Plasmodium falciparum PF3D7_0724700 Uncharacterized protein

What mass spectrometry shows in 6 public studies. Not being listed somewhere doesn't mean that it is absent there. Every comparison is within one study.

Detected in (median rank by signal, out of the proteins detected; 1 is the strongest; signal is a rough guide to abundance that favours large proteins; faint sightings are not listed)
* gametocytes: rank 1700 of 4300 (1 study)
* cultured cells: rank 1600 of 3800 (2 studies)
* cultured cells (Plasmodium falciparum with Homo sapiens): rank 1700 of 2600 (1 study)
* asexual blood stage (Plasmodium falciparum with Homo sapiens): rank 2900 of 5900 (1 study)

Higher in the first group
* Plasmodium falciparum parasites in cultured human red blood cells, whole cell lysate | GID2 knockout vs wild type | 1.6× (n=5)

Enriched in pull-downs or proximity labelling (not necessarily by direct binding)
* GFP-trap pull-downs from nuclear extract of mixed-stage asexual Plasmodium falciparum 3D7 parasites | BDP1-GFP pull-down vs control beads | 4.1× (n=4)
* GFP-trap pull-downs from nuclear extract of mixed-stage asexual Plasmodium falciparum 3D7 parasites | TAF1/BDP5-GFP pull-down vs control beads | 6.1× (n=4)
* GFP-trap pull-downs from nuclear extract of mixed-stage asexual Plasmodium falciparum 3D7 parasites | PF3D7_0306100-GFP pull-down vs control beads | 3.6× (n=4)
* streptavidin pull-downs from Plasmodium falciparum PfPhIL1-BirA-GFP blood-stage parasites vs streptavidin pull-downs from Plasmodium falciparum 3D7 blood-stage parasites | PhIL1-BirA-GFP with biotin vs wild-type 3D7 with biotin | 2.1× (n=2)